**Danio rerio myot Myotilin [E7FH53]**

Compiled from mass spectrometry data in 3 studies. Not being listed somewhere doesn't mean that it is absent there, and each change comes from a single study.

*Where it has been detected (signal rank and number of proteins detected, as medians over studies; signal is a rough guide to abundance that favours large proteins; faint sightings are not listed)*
* ventricle; rank 1200 of 5000 (1 study)
* larval trunk; rank 2100 of 5700 (1 study)
* atrium; rank 2300 of 5300 (1 study)
* embryo; rank 3400 of 7700 (1 study)